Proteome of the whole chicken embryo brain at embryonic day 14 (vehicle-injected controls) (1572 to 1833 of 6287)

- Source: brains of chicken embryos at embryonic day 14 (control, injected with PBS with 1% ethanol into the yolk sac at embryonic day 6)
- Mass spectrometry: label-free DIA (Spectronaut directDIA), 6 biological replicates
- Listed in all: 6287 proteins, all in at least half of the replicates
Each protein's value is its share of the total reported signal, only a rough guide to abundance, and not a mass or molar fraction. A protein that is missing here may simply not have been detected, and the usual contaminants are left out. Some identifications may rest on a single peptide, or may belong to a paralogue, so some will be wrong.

Rank	Gene	Protein id	Protein	Share (ppm)
1572	PURA	A0A1D5PBN9	Purine rich element binding protein A	95
1573	CNP	A0A8V0ZSX0	2',3'-cyclic-nucleotide 3'-phosphodiesterase	95
1574	FBLN1	O73775	Fibulin-1	95
1575	VTN	A0A8V1AM36	Vitronectin	95
1576	AAK1	A0A8V0Z2Z3	AP2 associated kinase 1	94
1577	SCARB2	A0A8V0XFZ5	Scavenger receptor class B member 2	94
1578	SUMO1	Q8QGH2	Small ubiquitin-related modifier 1	94
1579	PPIL1	A0A1D5PW44	Peptidyl-prolyl cis-trans isomerase	94
1580	EWSR1	A0A8V0X7E7	EWS RNA binding protein 1	94
1581	QDPR	Q5ZKQ2	Quinoid dihydropteridine reductase	94
1582	RAB41	A0A8V0Z2J8	RAB41, member RAS oncogene family	94
1583	ZC3H18	A0A8V0XY26	Zinc finger CCCH-type containing 18	94
1584	ARIH1	A0A1D5PH50	RBR-type E3 ubiquitin transferase	93
1585	NLGN1	A0A8V0ZDQ1	Neuroligin 1	93
1586	APBA2	F1NYK4	Amyloid beta precursor protein binding family A member 2	93
1587	CTNND1	A0A3Q2U1A5	Catenin delta 1	93
1588	FAT3	A0A8V0XUQ7	FAT atypical cadherin 3	93
1589	SARM1	A0A8V1AM40	NAD(+) hydrolase SARM1	93
1590	PSMD5	A0A8V1AGU4	26S proteasome non-ATPase regulatory subunit 5	93
1591	TNFRSF21	A0A8V0XXU0	TNF receptor superfamily member 21	93
1592	SEC31A	A0A8V0XB82	SEC31 homolog A, COPII coat complex component	93
1593	CRACD	A0A8V0YJ86	Capping protein inhibiting regulator of actin dynamics	93
1594	COPS8	A0A1D5P6D2	COP9 signalosome complex subunit 8	93
1595	MTSS1L	A0A8V1A0G6	MTSS I-BAR domain containing 2	93
1596	GGCT	A0A8V0YXP4	gamma-glutamylcyclotransferase	92
1597	RP2	A0A8V0XHZ0	Protein XRP2	92
1598	EIF2B3	A0A8V0ZZF7	Eukaryotic translation initiation factor 2B subunit gamma	92
1599	LSP1P1	A0A8V1A0R5	Lymphocyte-specific protein 1 pseudo 1	92
1600	LOC121106469	A0A8V1ACN6	GB1/RHD3-type G domain-containing protein	92
1601	PPCS	A0A3Q2UEL1	Phosphopantothenoylcysteine synthetase	91
1602	AKAP7	A0A8V0XJ80	A-kinase anchoring protein 7	91
1603	LOC107050177	A0A8V0X1U5	DR1 associated protein 1	91
1604	MFF	A0A8V1A663	Mitochondrial fission factor	91
1605	A0A8V0YDE0	A0A8V0YDE0	Cadherin domain-containing protein	91
1606	MRPL30	A0A8V0YTP4	Large ribosomal subunit protein uL30m	91
1607	ASPH	A0A8V0XFE5	Aspartate beta-hydroxylase	91
1608	CHCHD3	A0A8V0XGB4	Coiled-coil-helix-coiled-coil-helix domain containing 3	91
1609	EIF2A	Q5ZKC1	Eukaryotic translation initiation factor 2A	91
1610	EIF1	P51971	Eukaryotic translation initiation factor 1	91
1611	BRT-2	Q05705	Beta-tropomyosin	91
1612	BIN1	A0A8V0ZE73	Bridging integrator 1	91
1613	CHP1	Q5ZM44	Calcineurin B homologous protein 1	91
1614	XPO5	F1NBL6	Exportin 5	91
1615	STRN3	A0A1D5PSR0	Striatin 3	91
1616	DPM1	E1C4N5	Dolichol-phosphate mannosyltransferase subunit 1	91
1617	TNIK	A0A8V0YLT0	TRAF2 and NCK interacting kinase	91
1618	CNOT1	A0A8V0ZE30	CCR4-NOT transcription complex subunit 1	91
1619	MTA1	A0A8V0YR78	Metastasis associated 1	91
1620	FABP9	A0A1D5PJZ5	Myelin P2 protein	91
1621	MCM5	Q5ZKL0	DNA replication licensing factor MCM5	90
1622	MAP7D1	A0A8V0YPU7	MAP7 domain containing 1	90
1623	C12orf57	A0A8V0ZT58	Protein C10	90
1624	LZIC	Q5ZKW2	Protein LZIC	90
1625	FAM3C	A0A8V0X4U5	Family with sequence similarity 3, member C	90
1626	MAP2K4	A0A1D5NVP0	Mitogen-activated protein kinase kinase 4	90
1627	WDR44	A0A8V0YV63	WD repeat-containing protein 44	90
1628	CSK	A0A8V0ZNB8	Tyrosine-protein kinase	90
1629	NCK1	A0A8V0YHP4	Cytoplasmic protein	90
1630	A0A8V0ZNS2	A0A8V0ZNS2	Nuclear pore complex protein Nup93	90
1631	AIFM1	A0A8V0YWM3	Apoptosis inducing factor, mitochondria associated 1	90
1632	GMPPB	A0A8V1ACT2	GDP-mannose pyrophosphorylase B	90
1633	TRIO	A0A1D5NZW8	non-specific serine/threonine protein kinase	90
1634	ACSL3	A0A8V1A6E8	Acyl-CoA synthetase long chain family member 3	90
1635	TOLLIP	Q5ZK05	Toll-interacting protein	89
1636	FGG	A0A8V0YIZ9	Fibrinogen gamma chain	89
1637	APLP2	A0A8V0ZWX1	Amyloid beta like protein 2	89
1638	PLAA	A0A1L1RWJ7	Phospholipase A2 activating protein	89
1639	NPC2	Q5ZJS7	NPC intracellular cholesterol transporter 2	89
1640	SMPD3	A0A8V0ZSF5	sphingomyelin phosphodiesterase	89
1641	SEC24A	A0A8V0YCW2	SEC24 homolog A, COPII coat complex component	89
1642	SURF4	Q800K9	Surfeit locus protein 4	89
1643	TM9SF4	F1NVX7	Transmembrane 9 superfamily member	89
1644	HECTD4	A0A8V0ZZS1	HECT domain E3 ubiquitin protein ligase 4	89
1645	AGO1	A0A1D5PXD8	Argonaute 1, RISC catalytic component	89
1646	C19orf70	A0A8V1AEZ3	MICOS complex subunit MIC13	89
1647	PARP1	P26446	Poly [ADP-ribose] polymerase 1	89
1648	MPC2	F1NU06	Mitochondrial pyruvate carrier	89
1649	CNBP	A0A8V1AB65	CCHC-type zinc finger nucleic acid binding protein	89
1650	ADK	A0A1D5NZY6	Adenosine kinase	88
1651	KIF1B	A0A8V0Z471	Kinesin family member 1B	88
1652	NDUFA8	A0A1D5P3K4	NADH dehydrogenase [ubiquinone] 1 alpha subcomplex subunit 8	88
1653	A0A8V1A944	A0A8V1A944	Translation elongation factor EFTs/EF1B dimerisation domain-containing protein	88
1654	ARHGAP39	A0A8V0XVE8	Rho GTPase activating protein 39	88
1655	A0A8V1AK17	A0A8V1AK17	Myosin motor domain-containing protein	88
1656	KIAA0100	A0A8V1AME7	Bridge-like lipid transfer protein family member 2	88
1657	GORASP2	A0A8V0ZZQ2	Golgi reassembly stacking protein 2	88
1658	HMGB2	F1NPU8	High mobility group box 2	88
1659	NUCKS1	A0A8V1A6V5	Nuclear casein kinase and cyclin dependent kinase substrate 1	88
1660	POLR2E	F1NHV9	DNA-directed RNA polymerase II subunit E	88
1661	MPDZ	A0A8V0YNJ7	Multiple PDZ domain protein	88
1662	DHFR	A3RKL3	Dihydrofolate reductase	88
1663	CARMIL1	A0A1D5P3Y7	Capping protein regulator and myosin 1 linker 1	87
1664	ANXA1	A0A8V0YMS3	Annexin	87
1665	A0A8V0Y0L8	A0A8V0Y0L8	VPS28 C-terminal domain-containing protein	87
1666	A0A8V1APT6	A0A8V1APT6	Myosin tail domain-containing protein	87
1667	ACY1	A0A8V1AGV2	N-acyl-aliphatic-L-amino acid amidohydrolase	87
1668	NRGN	F1NUV4	Neurogranin (protein kinase C substrate, RC3)	87
1669	TSC22D1	Q91012	TSC22 domain family protein 1	87
1670	RPL37A	P32046	Large ribosomal subunit protein eL43	87
1671	LYG2	P27042	Lysozyme g	87
1672	ASNS	Q5ZJU3	Asparagine synthetase [glutamine-hydrolyzing]	87
1673	ERLIN2	A0A8V0Z0R7	ER lipid raft associated 2	87
1674	RIC8A	Q5ZL77	Chaperone Ric-8A	87
1675	SEPHS1	A0A8V0XGX5	selenide, water dikinase	87
1676	DEK	A0A8V0Y1P8	DEK proto-onco	86
1677	NUP214	A0A8V1AFA3	Nucleoporin 214	86
1678	NDUFA6	A0A1D5P4B1	NADH dehydrogenase [ubiquinone] 1 alpha subcomplex subunit 6	86
1679	GOLGA2	A0A8V1AJE2	Golgin subfamily A conserved domain-containing protein	86
1680	SPAST	Q5ZK92	Spastin	86
1681	ROBO2	A0A8V0Y0M0	Roundabout guidance receptor 2	86
1682	HADH	E1BZH9	Hydroxyacyl-CoA dehydrogenase	86
1683	PSMD9	A0A8V1A2Q7	26S proteasome non-ATPase regulatory subunit 9	86
1684	PIKFYVE	A0A1D5PIM2	Phosphoinositide kinase, FYVE-type zinc finger containing	86
1685	SUGT1	F1NAS0	SGT1 homolog, MIS12 kinetochore complex assembly cochaperone	86
1686	NLGN4Y	A0A3Q2UGW3	Neuroligin 4, Y-linked	86
1687	PTPRS	F1NWE3	Receptor-type tyrosine-protein phosphatase S	86
1688	PCNP	F1NMQ3	PEST proteolytic signal-containing nuclear protein	86
1689	DDHD2	A0A1D5P3Z3	DDHD domain containing 2	86
1690	WDR7	A0A1D5PJ83	WD repeat domain 7	85
1691	SMYD5	A0A8V0Z4Y7	Histone-lysine N-trimethyltransferase SMYD5	85
1692	DKC1	Q5ZJH9	H/ACA ribonucleoprotein complex subunit DKC1	85
1693	COPS3	Q5ZJF1	COP9 signalosome complex subunit 3	85
1694	AGPS	A0A8V1A2S7	Alkylglycerone-phosphate synthase	85
1695	TMEM163	A0A8V0Z3X8	Transmembrane protein 163	85
1696	PRRC2B	A0A8V1AFE0	Proline rich coiled-coil 2B	85
1697	RGMA	Q8JG54	Repulsive guidance molecule A	85
1698	VAC14	A0A8V0ZXU2	Protein VAC14 homolog	85
1699	RAB8B	A0A8V0ZXW3	RAB8B, member RAS oncogene family	85
1700	TMPO	A0A1L1RX46	Thymopoietin	85
1701	ATP8A1	A0A3Q2U2N5	Phospholipid-transporting ATPase	85
1702	KIAA1468	A0A8V0YC62	RAB11 binding and LisH domain, coiled-coil and HEAT repeat containing	85
1703	TRAPPC8	A0A8V0XGW0	Trafficking protein particle complex subunit 8	85
1704	GALE	A0A8V0YTL8	UDP-glucose 4-epimerase	85
1705	FMR1	F1NF19	FMRP translational regulator 1	85
1706	CPLX1	A0A8V0Y9H6	Complexin 1	85
1707	TM9SF2	A0A8V0XMH2	Transmembrane 9 superfamily member	84
1708	ARMC6	A0A8V1AHQ0	Armadillo repeat containing 6	84
1709	EPS15	A0A8V0ZYI9	Epidermal growth factor receptor pathway substrate 15	84
1710	MAN2B2	A0A8V0Y9U8	Alpha-mannosidase	84
1711	RBM23	A0A3Q3A4D8	RNA binding motif protein 39	84
1712	GUCY1B3	A0A8V0XVV3	guanylate cyclase	84
1713	TMX3	A0A8V0X9Y3	Thioredoxin related transmembrane protein 3	84
1714	GCLM	A0A8V0ZPB9	GCS light chain	84
1715	SRSF5	A0A8V0ZK82	Serine and arginine rich splicing factor 5	84
1716	IST1	A0A8V0XXX2	IST1 homolog	84
1717	LRRC47	A0A8V0ZJ00	Leucine rich repeat containing 47	84
1718	TM9SF2L	A0A8V0YTU3	Transmembrane 9 superfamily member	84
1719	DPP7	A0A8V1A6Z0	Dipeptidyl peptidase 7	84
1720	LEMD2	A0A8V1A394	LEM domain nuclear envelope protein 2	84
1721	PRKCE	A0A8V0Z776	Protein kinase C	84
1722	IAH1	A0A8V0XIU4	Isoamyl acetate-hydrolyzing esterase 1 homolog	83
1723	LOC419429	A0A1D5P4D3	Tyrosine-protein phosphatase non-receptor type	83
1724	CDK1	A0A8V0XY56	Cyclin dependent kinase 1	83
1725	PALM2AKAP2	A0A8V0Y1T7	PALM2-AKAP2 fusion	83
1726	GRIA2	F1NKF1	Glutamate receptor	83
1727	DNAJB6	Q5F3Z5	DnaJ homolog subfamily B member 6	83
1728	LOC107051391	A0A8V0XEA4	Fission, mitochondrial 1	83
1729	IQSEC1	A0A3Q2UEH0	IQ motif and Sec7 domain ArfGEF 1	83
1730	TSNARE1	A0A1D5PJ57	t-SNARE domain containing 1	83
1731	SUFU	A0A8V0Z8C3	Suppressor of fused homolog	83
1732	LAP3	A0A8V0YG48	Cytosol aminopeptidase	83
1733	PDK1	A0A8V0ZML7	Protein-serine/threonine kinase	83
1734	SPCS3	P28687	Signal peptidase complex subunit 3	83
1735	PLXNA4	F1NZB0	Plexin A4	83
1736	MYO18B	A0A8V0ZH32	G protein-coupled receptor kinase	82
1737	MAT2B	A0A8V0XYL0	Methionine adenosyltransferase 2 subunit beta	82
1738	SLC35F1	A0A3Q2TW83	Solute carrier family 35 member F1	82
1739	PCBD1	O73930	Pterin-4-alpha-carbinolamine dehydratase	82
1740	AGRN	P31696	Agrin	82
1741	ACHE	P36196	Acetylcholinesterase	82
1742	CHMP5	E1BSI4	Charged multivesicular body protein 5	82
1743	A0A8V0XW03	A0A8V0XW03	t-SNARE coiled-coil homology domain-containing protein	82
1744	EPDR1	A0A8V0Z152	Ependymin related 1	82
1745	AIG1	A0A8V0XN31	Androgen induced 1	82
1746	TROVE2	A0A8V0YF85	Ro60, Y RNA binding protein	82
1747	PODXL2	A0A8V1A7U6	Podocalyxin-like protein 2	82
1748	DDX42	Q5F485	ATP-dependent RNA helicase DDX42	82
1749	EPHB1	A0A8V1A0F1	receptor protein-tyrosine kinase	81
1750	VPS16	A0A3Q2U2L2	Vacuolar protein sorting-associated protein 16 homolog	81
1751	IPO9	F1NRZ6	Importin 9	81
1752	SMCHD1	A0A8V0X254	Structural maintenance of chromosomes flexible hinge domain containing 1	81
1753	ATP6AP2	A0A8V0XAH4	Renin receptor	81
1754	DRG2	F1NIK3	Developmentally regulated GTP binding protein 2	81
1755	CDH4	A0A8V0ZJK8	Cadherin 4	81
1756	GDPD1	A0A8V1AFL0	Glycerophosphodiester phosphodiesterase domain containing 1	81
1757	SCAMP3	A0A8V1A6G8	Secretory carrier-associated membrane protein	81
1758	DNAJB1	A0A3Q2UAA1	DnaJ heat shock protein family (Hsp40) member B1	80
1759	DDX46	E1BSC0	ATP-dependent RNA helicase	80
1760	FDFT1	A0A8V0Y926	Squalene synthase	80
1761	KHDRBS3	A0A8V0XZD9	KH RNA binding domain containing, signal transduction associated 3	80
1762	PCMT1	Q5F3N1	Protein-L-isoaspartate(D-aspartate) O-methyltransferase	80
1763	PITPNC1	A0A8V1AHJ4	Cytoplasmic phosphatidylinositol transfer protein 1	80
1764	TXNDC9	A0A8V0YVE0	Thioredoxin domain containing 9	80
1765	PDCD10	Q5ZIV5	Programmed cell death protein 10	80
1766	FERMT2	A0A1D5PU09	FERM domain containing kindlin 2	80
1767	A0A8V0X654	A0A8V0X654	Synapsin-1	80
1768	GFM1	F1P0J0	Elongation factor G, mitochondrial	80
1769	GNPDA2	A0A8V0YNF2	Glucosamine-6-phosphate isomerase	80
1770	DDX19	A0A8V0ZEN5	RNA helicase	80
1771	PACSIN1	A0A8V1AAI8	Protein kinase C and casein kinase substrate in neurons protein 1	80
1772	NUP205	E1BV83	Nucleoporin 205	80
1773	NLN	A0A8V0YHD5	Neurolysin	80
1774	SESTD1	A0A1L1RW10	SEC14 and spectrin domain containing 1	80
1775	XKR4	A0A8V0XDG3	XK-related protein	79
1776	ARGLU1	Q5ZL35	Arginine and glutamate-rich protein 1	79
1777	MGST1	A0A8V0YGN2	glutathione transferase	79
1778	SRC	A0A1I7Q3Z0	Tyrosine-protein kinase	79
1779	NDRG1	A0A8V0YC02	N-myc downstream regulated 1	79
1780	PPIE	A0A8V0Z3A2	Peptidyl-prolyl cis-trans isomerase E	79
1781	TIMM10	E1BXY8	Mitochondrial import inner membrane translocase subunit	79
1782	CORO2B	A0A3Q3AYV8	Coronin	79
1783	ISLR2	A0A8V0ZH88	Immunoglobulin superfamily containing leucine rich repeat 2	79
1784	IQGAP3	A0A1D5PIZ8	IQ motif containing GTPase activating protein 1	79
1785	WDFY1	F1NVZ1	WD repeat and FYVE domain containing 1	79
1786	LSM14A	A0A8V0Y0U5	LSM14A, mRNA processing body assembly factor	79
1787	SH3GLB1	Q5ZIR1	Endophilin-B1	79
1788	NGEF	A0A8V0ZQG4	Neuronal guanine nucleotide exchange factor	79
1789	CNPY2	A0A8V1A5G2	DUF3456 domain-containing protein	79
1790	ATRX	A0A8V0YEX8	DNA helicase	79
1791	KIF3B	Q5F423	Kinesin-like protein	78
1792	KBTBD11	A0A8V0X7H5	Kelch repeat and BTB domain containing 11	78
1793	RHOT1	A0A8V1ADZ7	Mitochondrial Rho GTPase	78
1794	RAB35	A0A8V0ZG00	RAB35, member RAS onco family	78
1795	TMEFF1	A0A8V0XS53	Transmembrane protein with EGF like and two follistatin like domains 1	78
1796	UQCR11	E1BXT9	Ubiquinol-cytochrome c reductase, complex III subunit XI	78
1797	NDUFA2	A0A8V0YC52	NADH dehydrogenase [ubiquinone] 1 alpha subcomplex subunit 2	78
1798	RBP4	P41263	Retinol-binding protein 4	78
1799	FHL2	F1P4R3	Four and a half LIM domains 2	78
1800	ADGRL2	A0A1D5PDV9	Adhesion G protein-coupled receptor L2	78
1801	CCDC90B	A0A8V0XXC7	Coiled-coil domain containing 90B	78
1802	RPA1	Q5ZJJ2	Replication protein A 70 kDa DNA-binding subunit	78
1803	RER1	Q5ZHM5	Protein RER1	78
1804	PDCL	E1BQM7	Phosducin like	78
1805	GCDH	A0A1D5NYK3	Glutaryl-CoA dehydrogenase	78
1806	LUC7L	A0A8V0Z0F5	LUC7 like	78
1807	NRP2	A0A8V1A7H4	Neuropilin	78
1808	PRPF6	A0A8V0ZIL6	Pre-mRNA-processing factor 6	78
1809	PDE1B	A0A3Q2U726	Phosphodiesterase	77
1810	VPS26A	A0A8V0ZRW8	VPS26, retromer complex component A	77
1811	DTYMK	A0A1D5PKC2	dTMP kinase	77
1812	GET4	Q5ZKG8	Golgi to ER traffic protein 4 homolog	77
1813	RAE1	A0A8V0YQM5	Ribonucleic acid export 1	77
1814	LGI1	A0A1D5PFF3	Leucine rich glioma inactivated 1	77
1815	PLPPR1	A0A8V0XME0	Phospholipid phosphatase related 1	77
1816	LACTB2	A0A8V0XK56	Endoribonuclease LACTB2	77
1817	DCN	P28675	Decorin	77
1818	CAMK4	A0A1L1RWI9	Calcium/calmodulin dependent protein kinase IV	77
1819	RBFOX2	A0A8V0YJN5	RNA binding protein fox-1 homolog 2	77
1820	CHMP3	A0A8V0YSD6	Charged multivesicular body protein 3	77
1821	CNTN4	A0A8V0ZDA6	Contactin 4	77
1822	RBM12B	Q5ZHZ9	RNA binding motif protein 12B	77
1823	PTGES2	A0A8V1AFG6	Prostaglandin E synthase 2	77
1824	LRWD1	A0A8V1AHE4	Leucine-rich repeat and WD repeat-containing protein 1	77
1825	STXBP5	A0A3Q2UIP6	Syntaxin binding protein 5	77
1826	TOMM20	A0A1D5PKT3	Translocase of outer mitochondrial membrane 20	77
1827	APRT	A0A8V0XWG1	Adenine phosphoribosyltransferase	76
1828	CELF4	A0A8V0Y4F7	CUGBP Elav-like family member 4	76
1829	VTI1B	E1BUX5	Vesicle transport through interaction with t-SNAREs 1B	76
1830	SLC25A24	A0A3Q2TTG3	Solute carrier family 25 member 24	76
1831	FAF1	A0A1D5NY89	Fas associated factor 1	76
1832	REEP5	A0A8V0XXE8	Receptor expression-enhancing protein	76
1833	TMEM132A	A0A8V0ZKV3	Transmembrane protein 132A	76